Coiled-coil and C2 domain-containing protein 1-like (ccct-1), Caenorhabditis elegans

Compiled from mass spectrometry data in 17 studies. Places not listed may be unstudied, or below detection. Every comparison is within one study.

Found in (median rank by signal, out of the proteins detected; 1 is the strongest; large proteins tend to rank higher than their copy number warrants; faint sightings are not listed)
* young adult  no. 1500 of 5400 (1 study)
* gravid adult  no. 1600 of 3400 (1 study)
* dauer larva  no. 1700 of 3100 (1 study)
* whole organism  no. 2300 of 4500 (4 studies, 2000 to 2700)
* whole animal  no. 2500 of 5000 (3 studies, 2300 to 2600)
* L4 larva  no. 2900 of 6000 (1 study)
* whole body  no. 3000 of 5200 (6 studies, 2200 to 3500)

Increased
* insoluble fraction of lysate from non-synchronized hsp-17 deletion Caenorhabditis elegans heated at 37 °C; added Hsp16.2 vs no added chaperone: 1.7x (n=4)

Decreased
* whole daf-2(e1370) mutant Caenorhabditis elegans larvae; L3 larvae (exiting dauer) vs dauer larvae: 3.3x (n=3)
* insoluble fraction of lysate from non-synchronized hsp-17 deletion Caenorhabditis elegans heated at 37 °C; added Sip1 vs no added chaperone: 1.9x (n=4)